Protein differences between human umbilical vein endothelial cells and induced pluripotent stem cells (rows 1–257 of 3342)

Human umbilical vein endothelial cells (HUVECs), a standard model of mature vascular endothelium, were compared with undifferentiated human induced pluripotent stem cells. Both were lysed whole and analysed by label-free data-independent acquisition mass spectrometry. The comparison shows how far the two cell states lie apart and frames the study's iPSC-derived endothelial cells.

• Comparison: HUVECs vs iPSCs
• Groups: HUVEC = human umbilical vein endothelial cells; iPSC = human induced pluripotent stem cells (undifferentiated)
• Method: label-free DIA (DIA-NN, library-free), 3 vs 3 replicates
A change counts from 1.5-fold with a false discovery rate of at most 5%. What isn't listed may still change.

Of 6254 proteins compared, 1534 were higher and 1808 lower in “HUVEC” than in “iPSC”.

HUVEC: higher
• TGM2 (Protein-glutamine gamma-glutamyltransferase 2) [P21980]: 1500-fold, 3/3 agree
• ANXA1 (Annexin A1) [P04083]: 460-fold, 3/3 agree
• LGALS1 (Galectin-1) [P09382]: 300-fold, 3/3 agree
• ANPEP (Aminopeptidase N) [P15144]: 250-fold, 3/3 agree
• CAVIN1 (Caveolae-associated protein 1) [Q6NZI2]: 190-fold, 3/3 agree
• MVP (Major vault protein) [Q14764]: 180-fold, 3/3 agree
• CD44 (CD44 antigen) [P16070]: 110-fold, 3/3 agree
• NDRG1 (Protein NDRG1) [Q92597]: 98-fold, 3/3 agree
• CRIP2 (Cysteine-rich protein 2) [P52943]: 96-fold, 3/3 agree
• MCAM (Cell surface glycoprotein MUC18) [P43121]: 92-fold, 3/3 agree
• DAB2 (Disabled homolog 2) [P98082]: 87-fold, 3/3 agree
• VIM (Vimentin) [P08670]: 77-fold, 3/3 agree
• EHD2 (EH domain-containing protein 2) [Q9NZN4]: 67-fold, 3/3 agree
• AHNAK (Neuroblast differentiation-associated protein AHNAK) [Q09666]: 67-fold, 3/3 agree
• HSPB1 (Heat shock protein beta-1) [P04792]: 65-fold, 3/3 agree
• VWF (von Willebrand factor) [P04275]: 56-fold, 3/3 agree
• TGFB1I1 (Transforming growth factor beta-1-induced transcript 1 protein) [O43294]: 55-fold, 3/3 agree
• FAM114A1 (Protein NOXP20) [Q8IWE2]: 49-fold, 3/3 agree
• SERPINB8 (Serpin B8) [P50452]: 46-fold, 3/3 agree
• ITGA5 (Integrin alpha-5) [P08648]: 45-fold, 3/3 agree
• PDLIM4 (PDZ and LIM domain protein 4) [P50479]: 42-fold, 3/3 agree
• DTX3L (E3 ubiquitin-protein ligase DTX3L) [Q8TDB6]: 41-fold, 3/3 agree
• FCGRT (IgG receptor FcRn large subunit p51) [P55899]: 40-fold, 3/3 agree
• PLXND1 (Plexin-D1) [Q9Y4D7]: 40-fold, 3/3 agree
• ANXA2 (Annexin A2) [P07355]: 35-fold, 3/3 agree
• PARP4 (Protein mono-ADP-ribosyltransferase PARP4) [Q9UKK3]: 33-fold, 3/3 agree
• CAPN2 (Calpain-2 catalytic subunit) [P17655]: 33-fold, 3/3 agree
• CSRP1 (Cysteine and glycine-rich protein 1) [P21291]: 32-fold, 3/3 agree
• CPT1A (Carnitine O-palmitoyltransferase 1, liver isoform) [P50416]: 31-fold, 3/3 agree
• KCTD12 (BTB/POZ domain-containing protein KCTD12) [Q96CX2]: 31-fold, 3/3 agree
• RAB32 (Ras-related protein Rab-32) [Q13637]: 31-fold, 3/3 agree
• SEC14L2 (SEC14-like protein 2) [O76054]: 30-fold, 3/3 agree
• IFI35 (Interferon-induced 35 kDa protein) [P80217]: 30-fold, 3/3 agree
• TMSB4X (Thymosin beta-4) [P62328]: 29-fold, 2/2 agree
• PTPRJ (Receptor-type tyrosine-protein phosphatase eta) [Q12913]: 29-fold, 3/3 agree
• THBS1 (Thrombospondin-1) [P07996]: 29-fold, 3/3 agree
• RBMS2 (RNA-binding motif, single-stranded-interacting protein 2) [Q15434]: 29-fold, 3/3 agree
• TAGLN2 (Transgelin-2) [P37802]: 29-fold, 3/3 agree
• GBE1 (1,4-alpha-glucan-branching enzyme) [Q04446]: 29-fold, 3/3 agree
• SNCA (Alpha-synuclein) [P37840]: 28-fold, 3/3 agree
• CAST (Calpastatin) [P20810]: 28-fold, 3/3 agree
• CNRIP1 (CB1 cannabinoid receptor-interacting protein 1) [Q96F85]: 26-fold, 3/3 agree
• ISG15 (Ubiquitin-like protein ISG15) [P05161]: 25-fold, 3/3 agree
• FLNC (Filamin-C) [Q14315]: 25-fold, 3/3 agree
• IDUA (Alpha-L-iduronidase) [P35475]: 25-fold, 3/3 agree
• ENDOD1 (Endonuclease domain-containing 1 protein) [O94919]: 25-fold, 3/3 agree
• ITGA2 (Integrin alpha-2) [P17301]: 24-fold, 3/3 agree
• TRPV4 (Transient receptor potential cation channel subfamily V member 4) [Q9HBA0]: 24-fold, 3/3 agree
• PLOD2 (Procollagen-lysine,2-oxoglutarate 5-dioxygenase 2) [O00469]: 23-fold, 3/3 agree
• TSPO (Translocator protein) [P30536]: 23-fold, 3/3 agree
• CD59 (CD59 glycoprotein) [P13987]: 23-fold, 3/3 agree
• TUBB6 (Tubulin beta-6 chain) [Q9BUF5]: 23-fold, 3/3 agree
• EFEMP1 (EGF-containing fibulin-like extracellular matrix protein 1) [Q12805]: 22-fold, 3/3 agree
• FAM210B (Protein FAM210B, mitochondrial) [Q96KR6]: 21-fold, 3/3 agree
• ARHGAP18 (Rho GTPase-activating protein 18) [Q8N392]: 21-fold, 3/3 agree
• TMCC3 (Transmembrane and coiled-coil domain protein 3) [Q9ULS5]: 21-fold, 3/3 agree
• CDC42EP1 (Cdc42 effector protein 1) [Q00587]: 21-fold, 3/3 agree
• DYSF (Dysferlin) [O75923]: 20-fold, 3/3 agree
• CD109 (CD109 antigen) [Q6YHK3]: 20-fold, 3/3 agree
• JAK1 (Tyrosine-protein kinase JAK1) [P23458]: 20-fold, 3/3 agree
• TEP1 (Telomerase protein component 1) [Q99973]: 20-fold, 3/3 agree
• NCEH1 (Neutral cholesterol ester hydrolase 1) [Q6PIU2]: 20-fold, 3/3 agree
• SPR (Sepiapterin reductase) [P35270]: 20-fold, 3/3 agree
• MCUB (Calcium uniporter regulatory subunit MCUb, mitochondrial) [Q9NWR8]: 20-fold, 3/3 agree

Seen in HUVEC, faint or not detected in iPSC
• ICAM2 (Intercellular adhesion molecule 2) [P13598]: 3/3 replicates
• CAVIN2 (Caveolae-associated protein 2) [O95810]: 3/3 replicates
• ENG (Endoglin) [P17813]: 3/3 replicates
• MMRN1 (Multimerin-1) [Q13201]: 3/3 replicates
• ARHGDIB (Rho GDP-dissociation inhibitor 2) [P52566]: 3/3 replicates
• ESAM (Endothelial cell-selective adhesion molecule) [Q96AP7]: 3/3 replicates
• PALMD (Palmdelphin) [Q9NP74]: 3/3 replicates
• STING1 (Stimulator of interferon genes protein) [Q86WV6]: 3/3 replicates
• CLEC14A (C-type lectin domain family 14 member A) [Q86T13]: 3/3 replicates
• SYNPO (Synaptopodin) [Q8N3V7]: 3/3 replicates
• ITGB3 (Integrin beta-3) [P05106]: 3/3 replicates
• CDH5 (Cadherin-5) [P33151]: 3/3 replicates
• MMP1 (Interstitial collagenase) [P03956]: 3/3 replicates
• CAV2 (Caveolin-2) [P51636]: 3/3 replicates
• ABLIM3 (Actin-binding LIM protein 3) [O94929]: 3/3 replicates
• GIMAP4 (GTPase IMAP family member 4) [Q9NUV9]: 3/3 replicates
• S1PR1 (Sphingosine 1-phosphate receptor 1) [P21453]: 3/3 replicates
• MGLL (Monoglyceride lipase) [Q99685]: 3/3 replicates
• ERG (Transcriptional regulator ERG) [P11308]: 3/3 replicates
• LGALS9 (Galectin-9) [O00182]: 3/3 replicates
• PTPRE (Receptor-type tyrosine-protein phosphatase epsilon) [P23469]: 3/3 replicates
• ACVRL1 (Activin receptor type-1-like) [P37023]: 3/3 replicates
• SAMD9 (Sterile alpha motif domain-containing protein 9) [Q5K651]: 3/3 replicates
• GBP2 (Guanylate-binding protein 2) [P32456]: 3/3 replicates
• ANGPT2 (Angiopoietin-2) [O15123]: 3/3 replicates
• CALCRL (Calcitonin gene-related peptide type 1 receptor) [Q16602]: 3/3 replicates
• OAS2 (2'-5'-oligoadenylate synthase 2) [P29728]: 3/3 replicates
• LIMS3/LIMS4 (LIM and senescent cell antigen-like-containing domain protein 3) [P0CW19]: 3/3 replicates
• GGT5 (Glutathione hydrolase 5 proenzyme) [P36269]: 3/3 replicates
• GIMAP1 (GTPase IMAP family member 1) [Q8WWP7]: 3/3 replicates
• MYLK2 (Myosin light chain kinase 2, skeletal/cardiac muscle) [Q9H1R3]: 3/3 replicates
• CAVIN3 (Caveolae-associated protein 3) [Q969G5]: 3/3 replicates
• VAMP5 (Vesicle-associated membrane protein 5) [O95183]: 3/3 replicates
• PLD1 (Phospholipase D1) [Q13393]: 3/3 replicates
• IGFBP7 (Insulin-like growth factor-binding protein 7) [Q16270]: 3/3 replicates
• ADGRF5 (Adhesion G protein-coupled receptor F5) [Q8IZF2]: 3/3 replicates
• ABI3 (ABI gene family member 3) [Q9P2A4]: 3/3 replicates
• PLXNA2 (Plexin-A2) [O75051]: 3/3 replicates
• CDH13 (Cadherin-13) [P55290]: 3/3 replicates
• NR2F1/NR2F2 (COUP transcription factor 1) [P10589]: 3/3 replicates
• ARHGAP29 (Rho GTPase-activating protein 29) [Q52LW3]: 3/3 replicates
• ARHGAP24 (Rho GTPase-activating protein 24) [Q8N264]: 3/3 replicates
• EMP3 (Epithelial membrane protein 3) [P54852]: 3/3 replicates
• GRAP (GRB2-related adapter protein) [Q13588]: 3/3 replicates
• ESM1 (Endothelial cell-specific molecule 1) [Q9NQ30]: 3/3 replicates
• NTN4 (Netrin-4) [Q9HB63]: 3/3 replicates
• SRGN (Serglycin) [P10124]: 3/3 replicates
• TCAF2 (TRPM8 channel-associated factor 2) [A6NFQ2]: 3/3 replicates
• HHIP (Hedgehog-interacting protein) [Q96QV1]: 3/3 replicates
• COL13A1 (Collagen alpha-1(XIII) chain) [Q5TAT6]: 3/3 replicates
• IFI27 (Interferon alpha-inducible protein 27, mitochondrial) [P40305]: 3/3 replicates
• UBA7 (Ubiquitin-like modifier-activating enzyme 7) [P41226]: 3/3 replicates
• TGFBR2 (TGF-beta receptor type-2) [P37173]: 3/3 replicates
• LPXN (Leupaxin) [O60711]: 3/3 replicates
• RBMS3 (RNA-binding motif, single-stranded-interacting protein 3) [Q6XE24]: 3/3 replicates
• TNFSF4 (Tumor necrosis factor ligand superfamily member 4) [P23510]: 3/3 replicates
• SHROOM4 (Protein Shroom4) [Q9ULL8]: 3/3 replicates
• SLFN11 (Schlafen family member 11) [Q7Z7L1]: 3/3 replicates
• IL1RL1 (Interleukin-1 receptor-like 1) [Q01638]: 3/3 replicates
• PDE2A (cGMP-dependent 3',5'-cyclic phosphodiesterase) [O00408]: 3/3 replicates
• F13A1 (Coagulation factor XIII A chain) [P00488]: 3/3 replicates
• TNS1 (Tensin-1) [Q9HBL0]: 3/3 replicates
• SYTL4 (Synaptotagmin-like protein 4) [Q96C24]: 3/3 replicates
• CTSS (Cathepsin S) [P25774]: 3/3 replicates

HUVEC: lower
• CKB (Creatine kinase B-type) [P12277]: 250-fold, 2/2 agree
• DNMT3A (DNA (cytosine-5)-methyltransferase 3A) [Q9Y6K1]: 200-fold, 2/2 agree
• PHGDH (D-3-phosphoglycerate dehydrogenase) [O43175]: 170-fold, 3/3 agree
• KRT8 (Keratin, type II cytoskeletal 8) [P05787]: 78-fold, 3/3 agree
• TOP2A (DNA topoisomerase 2-alpha) [P11388]: 50-fold, 3/3 agree
• MFGE8 (Lactadherin) [Q08431]: 46-fold, 3/3 agree
• CSRP2 (Cysteine and glycine-rich protein 2) [Q16527]: 45-fold, 2/2 agree
• DNMT3B (DNA (cytosine-5)-methyltransferase 3B) [Q9UBC3]: 43-fold, 2/2 agree
• CYP2S1 (Cytochrome P450 2S1) [Q96SQ9]: 41-fold, 3/3 agree
• PATZ1 (POZ-, AT hook-, and zinc finger-containing protein 1) [Q9HBE1]: 38-fold, 2/2 agree
• NHERF1 (Na(+)/H(+) exchange regulatory cofactor NHE-RF1) [O14745]: 38-fold, 3/3 agree
• ZMYM2 (Zinc finger MYM-type protein 2) [Q9UBW7]: 37-fold, 3/3 agree
• GPT2 (Alanine aminotransferase 2) [Q8TD30]: 33-fold, 3/3 agree
• SKA1 (SKA complex subunit 1) [Q96BD8]: 33-fold, 3/3 agree
• APOE (Apolipoprotein E) [P02649]: 29-fold, 3/3 agree
• SLC2A1 (Solute carrier family 2, facilitated glucose transporter member 1) [P11166]: 27-fold, 3/3 agree
• PSIP1 (PC4 and SFRS1-interacting protein) [O75475]: 25-fold, 3/3 agree
• CHAF1B (Chromatin assembly factor 1 subunit B) [Q13112]: 24-fold, 2/2 agree
• CXADR (Coxsackievirus and adenovirus receptor) [P78310]: 24-fold, 2/2 agree
• STK26 (Serine/threonine-protein kinase 26) [Q9P289]: 23-fold, 3/3 agree
• DHCR24 (Delta(24)-sterol reductase) [Q15392]: 23-fold, 3/3 agree
• KIFC1 (Kinesin-like protein KIFC1) [Q9BW19]: 22-fold, 2/2 agree
• PLK1 (Serine/threonine-protein kinase PLK1) [P53350]: 21-fold, 3/3 agree
• SLC39A7 (Zinc transporter SLC39A7) [Q92504]: 21-fold, 2/2 agree
• KIF22 (Kinesin-like protein KIF22) [Q14807]: 20-fold, 3/3 agree
• MTA3 (Metastasis-associated protein MTA3) [Q9BTC8]: 20-fold, 3/3 agree
• NSUN5 (28S rRNA (cytosine-C(5))-methyltransferase) [Q96P11]: 20-fold, 3/3 agree
• SLC2A3 (Solute carrier family 2, facilitated glucose transporter member 3) [P11169]: 20-fold, 3/3 agree
• SMARCD1 (SWI/SNF-related matrix-associated actin-dependent regulator of chromatin subfamily D member 1) [Q96GM5]: 19-fold, 3/3 agree
• SINHCAF (SIN3-HDAC complex-associated factor) [Q9NP50]: 19-fold, 3/3 agree
• FANCD2 (Fanconi anemia group D2 protein) [Q9BXW9]: 18-fold, 2/2 agree
• ROR1 (Inactive tyrosine-protein kinase transmembrane receptor ROR1) [Q01973]: 18-fold, 2/2 agree
• HELLS (Lymphoid-specific helicase) [Q9NRZ9]: 18-fold, 3/3 agree
• KIF23 (Kinesin-like protein KIF23) [Q02241]: 18-fold, 3/3 agree
• ANK3 (Ankyrin-3) [Q12955]: 18-fold, 3/3 agree
• MDN1 (Midasin) [Q9NU22]: 18-fold, 3/3 agree
• CHEK1 (Serine/threonine-protein kinase Chk1) [O14757]: 17-fold, 3/3 agree
• KIF11 (Kinesin-like protein KIF11) [P52732]: 17-fold, 3/3 agree
• VAT1L (Synaptic vesicle membrane protein VAT-1 homolog-like) [Q9HCJ6]: 17-fold, 2/2 agree
• BEND3 (BEN domain-containing protein 3) [Q5T5X7]: 17-fold, 2/2 agree
• LGALS3BP (Galectin-3-binding protein) [Q08380]: 16-fold, 2/2 agree
• TMEM97 (Sigma intracellular receptor 2) [Q5BJF2]: 16-fold, 3/3 agree
• RBPMS (RNA-binding protein with multiple splicing) [Q93062]: 16-fold, 3/3 agree
• PHIP (PH-interacting protein) [Q8WWQ0]: 16-fold, 3/3 agree
• FDFT1 (Squalene synthase) [P37268]: 16-fold, 3/3 agree
• ALDOC (Fructose-bisphosphate aldolase C) [P09972]: 16-fold, 3/3 agree
• MAGI1 (Membrane-associated guanylate kinase, WW and PDZ domain-containing protein 1) [Q96QZ7]: 15-fold, 3/3 agree
• SMARCC1 (SWI/SNF complex subunit SMARCC1) [Q92922]: 15-fold, 3/3 agree
• PRPS1 (Ribose-phosphate pyrophosphokinase 1) [P60891]: 14-fold, 3/3 agree
• SLC7A5 (Large neutral amino acids transporter small subunit 1) [Q01650]: 14-fold, 3/3 agree
• PSAT1 (Phosphoserine aminotransferase) [Q9Y617]: 14-fold, 3/3 agree
• NCAPG2 (Condensin-2 complex subunit G2) [Q86XI2]: 14-fold, 2/2 agree
• CHD7 (Chromodomain-helicase-DNA-binding protein 7) [Q9P2D1]: 14-fold, 2/2 agree
• AASS (Alpha-aminoadipic semialdehyde synthase, mitochondrial) [Q9UDR5]: 14-fold, 3/3 agree
• ZNF281 (Zinc finger protein 281) [Q9Y2X9]: 14-fold, 3/3 agree
• RYBP (RING1 and YY1-binding protein) [Q8N488]: 14-fold, 3/3 agree
• KAT7 (Histone acetyltransferase KAT7) [O95251]: 14-fold, 3/3 agree
• REXO4 (RNA exonuclease 4) [Q9GZR2]: 14-fold, 2/2 agree
• RIF1 (Telomere-associated protein RIF1) [Q5UIP0]: 14-fold, 3/3 agree
• ATAD2B (ATPase family AAA domain-containing protein 2B) [Q9ULI0]: 14-fold, 2/2 agree
• TTK (Dual specificity protein kinase TTK) [P33981]: 14-fold, 2/2 agree
• ERBB2 (Receptor tyrosine-protein kinase erbB-2) [P04626]: 13-fold, 3/3 agree
• MKI67 (Proliferation marker protein Ki-67) [P46013]: 13-fold, 3/3 agree
• MCRS1 (Microspherule protein 1) [Q96EZ8]: 13-fold, 2/2 agree

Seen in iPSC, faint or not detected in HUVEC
• LIN28A (Protein lin-28 homolog A) [Q9H9Z2]: 3/3 replicates
• L1TD1 (LINE-1 type transposase domain-containing protein 1) [Q5T7N2]: 3/3 replicates
• CLDN3/CLDN6 (Claudin-3) [O15551]: 3/3 replicates
• DPPA4 (Developmental pluripotency-associated protein 4) [Q7L190]: 3/3 replicates
• CKMT1A (Creatine kinase U-type, mitochondrial) [P12532]: 3/3 replicates
• CLDN6 (Claudin-6) [P56747]: 3/3 replicates
• THY1 (Thy-1 membrane glycoprotein) [P04216]: 3/3 replicates
• SLC7A3 (Cationic amino acid transporter 3) [Q8WY07]: 3/3 replicates
• CRABP2 (Cellular retinoic acid-binding protein 2) [P29373]: 3/3 replicates
• ALPL (Alkaline phosphatase, tissue-nonspecific isozyme) [P05186]: 3/3 replicates
• VRTN (Vertnin) [Q9H8Y1]: 3/3 replicates
• SMPDL3B (Acid sphingomyelinase-like phosphodiesterase 3b) [Q92485]: 3/3 replicates
• CDH1 (Cadherin-1) [P12830]: 3/3 replicates
• TRIM71 (E3 ubiquitin-protein ligase TRIM71) [Q2Q1W2]: 3/3 replicates
• RBPMS2 (RNA-binding protein with multiple splicing 2) [Q6ZRY4]: 3/3 replicates
• AURKB (Aurora kinase B) [Q96GD4]: 3/3 replicates
• GPC4 (Glypican-4) [O75487]: 3/3 replicates
• EPCAM (Epithelial cell adhesion molecule) [P16422]: 3/3 replicates
• VSNL1 (Visinin-like protein 1) [P62760]: 3/3 replicates
• SALL4 (Sal-like protein 4) [Q9UJQ4]: 3/3 replicates
• CRABP1 (Cellular retinoic acid-binding protein 1) [P29762]: 3/3 replicates
• RCOR2 (REST corepressor 2) [Q8IZ40]: 3/3 replicates
• QPRT (Nicotinate-nucleotide pyrophosphorylase [carboxylating]) [Q15274]: 3/3 replicates
• CDCA8 (Borealin) [Q53HL2]: 3/3 replicates
• MSI1 (RNA-binding protein Musashi homolog 1) [O43347]: 3/3 replicates
• SALL2 (Sal-like protein 2) [Q9Y467]: 3/3 replicates
• MAL2 (Protein MAL2) [Q969L2]: 3/3 replicates
• APOBEC3B (DNA dC->dU-editing enzyme APOBEC-3B) [Q9UH17]: 3/3 replicates
• AIF1L (Allograft inflammatory factor 1-like) [Q9BQI0]: 3/3 replicates
• AP1M2 (AP-1 complex subunit mu-2) [Q9Y6Q5]: 3/3 replicates
• FBXO2 (F-box only protein 2) [Q9UK22]: 3/3 replicates
• ESRP1 (Epithelial splicing regulatory protein 1) [Q6NXG1]: 3/3 replicates
• JARID2 (Protein Jumonji) [Q92833]: 3/3 replicates
• CDCA5 (Sororin) [Q96FF9]: 3/3 replicates
• MACROH2A2 (Core histone macro-H2A.2) [Q9P0M6]: 3/3 replicates
• EPHA1 (Ephrin type-A receptor 1) [P21709]: 3/3 replicates
• ZNF462 (Zinc finger protein 462) [Q96JM2]: 3/3 replicates
• LIN28B (Protein lin-28 homolog B) [Q6ZN17]: 3/3 replicates
• NLGN4X (Neuroligin-4, X-linked) [Q8N0W4]: 3/3 replicates
• ARID3B (AT-rich interactive domain-containing protein 3B) [Q8IVW6]: 3/3 replicates
• CTH (Cystathionine gamma-lyase) [P32929]: 3/3 replicates
• CGN (Cingulin) [Q9P2M7]: 3/3 replicates
• MIEF2 (Mitochondrial dynamics protein MID49) [Q96C03]: 3/3 replicates
• NUSAP1 (Nucleolar and spindle-associated protein 1) [Q9BXS6]: 3/3 replicates
• RAB39B (Ras-related protein Rab-39B) [Q96DA2]: 3/3 replicates
• ZIC2 (Zinc finger protein ZIC 2) [O95409]: 3/3 replicates
• ITM2C (Integral membrane protein 2C) [Q9NQX7]: 3/3 replicates
• ZNF532 (Zinc finger protein 532) [Q9HCE3]: 3/3 replicates
• CNN1 (Calponin-1) [P51911]: 3/3 replicates
• CDCA2 (Cell division cycle-associated protein 2) [Q69YH5]: 3/3 replicates
• SFRP2 (Secreted frizzled-related protein 2) [Q96HF1]: 3/3 replicates
• SIX4 (Homeobox protein SIX4) [Q9UIU6]: 3/3 replicates
• ASS1 (Argininosuccinate synthase) [P00966]: 3/3 replicates
• RBP1 (Retinol-binding protein 1) [P09455]: 3/3 replicates
• SALL1 (Sal-like protein 1) [Q9NSC2]: 3/3 replicates
• PTPN13 (Tyrosine-protein phosphatase non-receptor type 13) [Q12923]: 3/3 replicates
• SFRP1 (Secreted frizzled-related protein 1) [Q8N474]: 3/3 replicates
• GCA (Grancalcin) [P28676]: 3/3 replicates
• PIPOX (Peroxisomal sarcosine oxidase) [Q9P0Z9]: 3/3 replicates
• PMEL (Melanocyte protein PMEL) [P40967]: 3/3 replicates
• AMT (Aminomethyltransferase, mitochondrial) [P48728]: 3/3 replicates
• CTSV (Cathepsin L2) [O60911]: 3/3 replicates
• NR6A1 (Nuclear receptor subfamily 6 group A member 1) [Q15406]: 3/3 replicates
• FABP3 (Fatty acid-binding protein, heart) [P05413]: 3/3 replicates
• OLFM2 (Noelin-2) [O95897]: 3/3 replicates

Classic endothelial proteins such as von Willebrand factor, VE-cadherin, ICAM2, CLEC14A and multimerin-1 are much higher or found only in HUVECs. Pluripotency proteins including LIN28A, L1TD1 and DPPA4 were detected only in the stem cells. The two cell types come from different donors and culture systems, so differences reflect origin and culture as well as cell identity.